# Bile acids in intestinal contents of male mice given intraperitoneal clindamycin versus untreated mice

Male mice received clindamycin by intraperitoneal injection, and their intestinal luminal contents were compared with those of untreated mice by targeted bile acid mass spectrometry. Clindamycin is a lincosamide antibiotic that strongly suppresses anaerobic gut bacteria. Gut bacteria deconjugate the taurine- and glycine-linked bile acids secreted by the liver and convert primary bile acids into secondary forms such as deoxycholic acid. The study set out to relate these bile acid shifts to germination and outgrowth of Clostridioides difficile spores.

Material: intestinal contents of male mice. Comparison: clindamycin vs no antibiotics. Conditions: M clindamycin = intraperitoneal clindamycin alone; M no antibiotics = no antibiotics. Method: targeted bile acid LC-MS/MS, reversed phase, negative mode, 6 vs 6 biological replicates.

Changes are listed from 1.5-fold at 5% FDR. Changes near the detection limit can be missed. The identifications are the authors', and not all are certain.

Of 26 compounds compared, none was higher and 9 lower in “M clindamycin” than in “M no antibiotics”.

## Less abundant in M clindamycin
Deoxycholic acid: 4400×, 6/6 agree, q=0.0001; Ursodeoxycholic acid: 1400×, 6/6 agree, q=1e-05; alpha-Muricholic acid: 600×, 6/6 agree, q=1e-05; Hyodeoxycholic acid: 510×, 6/6 agree, q=1e-05; beta-Muricholic acid: 270×, 6/6 agree, q=0.0003; Omega-muricholic acid: 260×, 6/6 agree, q=1e-05; Hyocholic acid: 190×, 6/6 agree, q=4e-05; Glycodeoxycholic acid: 32×, 2/2 agree, q=0.04; Taurodeoxycholic acid: 24×, 6/6 agree, q=0.01.

Every bile acid listed as falling is either a secondary bile acid produced by bacterial modification (deoxycholic, ursodeoxycholic, hyodeoxycholic and omega-muricholic acids and the conjugates of deoxycholic acid) or an unconjugated muricholic or hyocholic acid that depends on bacterial deconjugation. This pattern fits a loss of bile-metabolising gut bacteria.